**CD3ζ complex composition in mouse OT-I T cells 30 s after intermediate-affinity T4 pMHC stimulation**

The OT-I TCR recognises the altered peptide ligand SIITFEKL (T4) on H-2Kb with lower affinity than the cognate N4 peptide. Briefly expanded OT-I CD8+ T cells with One-Strep-tagged CD3ζ were exposed to 50 nM T4 tetramers for 30 seconds. CD3ζ complexes were then purified on Strep-Tactin beads and compared with purifications from untagged cells treated the same way.

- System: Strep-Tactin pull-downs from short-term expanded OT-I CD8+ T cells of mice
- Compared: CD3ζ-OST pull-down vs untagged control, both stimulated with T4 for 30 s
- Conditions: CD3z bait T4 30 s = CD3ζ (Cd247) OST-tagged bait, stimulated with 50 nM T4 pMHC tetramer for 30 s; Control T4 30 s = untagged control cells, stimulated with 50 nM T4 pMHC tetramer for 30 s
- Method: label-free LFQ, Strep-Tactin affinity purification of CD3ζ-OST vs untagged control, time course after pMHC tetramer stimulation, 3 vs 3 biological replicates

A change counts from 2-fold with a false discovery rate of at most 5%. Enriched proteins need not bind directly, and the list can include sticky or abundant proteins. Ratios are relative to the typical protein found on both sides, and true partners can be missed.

Of 1561 proteins compared, 8 were enriched.

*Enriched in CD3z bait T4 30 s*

| gene | protein name | fold change | same direction in |
| --- | --- | --- | --- |
| Cd247 | T-cell surface glycoprotein CD3 zeta chain | 2200-fold | 3/3 |
| Trac | T-cell receptor alpha chain constant | 500-fold | 3/3 |
| Cd3e | T-cell surface glycoprotein CD3 epsilon chain | 360-fold | 3/3 |
| Cd3d | T-cell surface glycoprotein CD3 delta chain | 330-fold | 3/3 |
| Cd3g | T-cell surface glycoprotein CD3 gamma chain | 330-fold | 3/3 |
| Trbc2 | T-cell receptor beta-2 chain C region | 320-fold | 3/3 |
| Zap70 | Tyrosine-protein kinase ZAP-70 | 210-fold | 3/3 |
| Trav14n-2 | T cell receptor alpha variable 14D-2 | 76-fold | 3/3 |

The core receptor complex passes: the CD3 γ, δ and ε chains, the TCR α constant region and Vα2 (Trav14), the TCR β constant region, and ZAP-70, which is enriched about 200-fold.